**Red blood cell metabolites in mice 4 days after 7 Gy gamma irradiation versus unirradiated controls**

Mice infused with saline received total-body cesium-137 gamma irradiation at 7 Gy, given as two fractions three hours apart. Their red blood cells, taken four days later, are compared with those of saline-infused mice that were not irradiated. Doses in this range destroy the bone marrow and are used as conditioning before stem cell transplantation.

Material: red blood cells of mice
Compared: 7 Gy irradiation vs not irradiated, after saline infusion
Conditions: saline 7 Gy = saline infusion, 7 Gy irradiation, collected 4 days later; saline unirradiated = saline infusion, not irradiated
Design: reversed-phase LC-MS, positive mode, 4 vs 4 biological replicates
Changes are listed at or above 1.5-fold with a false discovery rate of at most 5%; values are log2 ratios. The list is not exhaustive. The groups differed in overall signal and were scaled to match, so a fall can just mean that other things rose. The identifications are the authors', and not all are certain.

Of 98 compounds compared, 2 were higher and 7 lower in “saline 7 Gy” than in “saline unirradiated”.

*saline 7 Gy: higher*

| Name | Log2 ratio | Replicates agreeing |
| --- | --- | --- |
| Indole | +1.1 | 4/4 |
| Tryptophan | +1.1 | 4/4 |

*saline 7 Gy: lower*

| Compound | Log2 ratio | Replicates agreeing |
| --- | --- | --- |
| Spermidine | -3.7 | 4/4 |
| Spermine | -2.4 | 4/4 |
| CAR 10:1 | -2.1 | 4/4 |
| CAR 8:0 | -2.1 | 4/4 |
| CAR 8:1 | -1.8 | 3/3 |
| Putrescine | -1.3 | 4/4 |
| CAR 6:0 | -1.0 | 4/4 |

Among the most marked changes is a fall in the polyamines spermidine, spermine and putrescine, together with medium-chain acylcarnitines. Tryptophan and indole rise. Because irradiation stops red cell production, part of the polyamine drop may reflect fewer young red cells in circulation.